Title: Hyaluronan and proteoglycan link protein 3 (Hapln3), Mus musculus

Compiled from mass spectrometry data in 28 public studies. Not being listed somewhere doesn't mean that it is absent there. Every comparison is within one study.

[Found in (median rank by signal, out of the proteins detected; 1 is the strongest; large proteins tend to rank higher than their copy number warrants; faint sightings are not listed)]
hypothalamus  no. 3000 of 6200 (2 studies, 2300 to 3600)
striatum  no. 3600 of 8800 (1 study)
brain  no. 3800 of 7600 (8 studies, middle half 3300 to 4500)
thalamus  no. 4200 of 8800 (1 study)
prefrontal cortex  no. 3300 of 5100 (1 study)
hippocampus  no. 3700 of 6300 (8 studies, middle half 3100 to 4100)
cerebral cortex  no. 3900 of 6600 (3 studies, 3300 to 4000)
subcutaneous adipose tissue  no. 4500 of 8700 (1 study)
posterior presomitic mesoderm  no. 5200 of 7800 (1 study)
visceral adipose tissue  no. 6000 of 8700 (1 study)

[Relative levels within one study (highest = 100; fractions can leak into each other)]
brain 100, skeletal muscle 47, stomach 22, subcutaneous white adipose tissue 19

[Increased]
obese vs lean mice, SEC-isolated AdEVs, in adipocyte-derived extracellular vesicles from epididymal white adipose tissue of male C57BL/6J mice, isolated by size-exclusion chromatography: 5.2x (n=4)
PolgA mtDNA mutator vs wild type, both sedentary, in striatum of 30-week-old male mice: 1.4x (n=4)

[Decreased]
imiquimod with vehicle gel vs vehicle gel only, in back skin of adult mice: quantified only in vehicle control (n=6)